Title: NDUFA10 – NADH dehydrogenase [ubiquinone] 1 alpha subcomplex subunit 10, mitochondrial in Macaca fascicularis

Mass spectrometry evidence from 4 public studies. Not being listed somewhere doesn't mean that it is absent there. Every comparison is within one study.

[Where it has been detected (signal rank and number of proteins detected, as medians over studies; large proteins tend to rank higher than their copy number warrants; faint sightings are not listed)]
cerebral cortex: no. 460 of 5300 (1 study)
sperm: no. 310 of 1500 (1 study)
spinal cord: no. 680 of 5200 (1 study)
liver: no. 1400 of 4300 (1 study)

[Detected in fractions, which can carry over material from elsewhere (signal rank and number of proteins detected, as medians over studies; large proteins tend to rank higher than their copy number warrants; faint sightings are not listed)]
cerebral cortex, synaptosomes: no. 480 of 7900 (1 study)